Title: caiA (Crotonobetainyl-CoA reductase) in Escherichia coli

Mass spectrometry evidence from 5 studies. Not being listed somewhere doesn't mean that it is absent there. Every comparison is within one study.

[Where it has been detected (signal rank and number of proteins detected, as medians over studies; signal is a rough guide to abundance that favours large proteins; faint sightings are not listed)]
• cultured cells [rank 1200 of 2100 (3 studies, 1100 to 1500)]

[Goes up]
• nitroxoline-resistant mutant M1 vs wild type [Escherichia coli ATCC 25922 grown to early stationary phase in Mueller-Hinton broth]: 2.1-fold (n=4)
• corramycin (0.125x MIC) vs DMSO [Escherichia coli ATCC 25922 cells grown in LB to early stationary phase]: 1.5-fold (n=4)

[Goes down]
• lon E240K suppressor vs rnpA49 parent, both at 30 C [Escherichia coli K-12 MG1655 cultures]: 1.8-fold (n=2)
• lon E240K suppressor vs rnpA49 parent, both at 40 C [Escherichia coli K-12 MG1655 cultures]: 1.6-fold (n=2)
• 5x rnpA49 amplification vs rnpA49 parent, both at 30 C [Escherichia coli K-12 MG1655 cultures]: 1.8-fold (n=2)
• 5x rnpA49 amplification vs rnpA49 parent, both at 40 C [Escherichia coli K-12 MG1655 cultures]: 2-fold (n=2)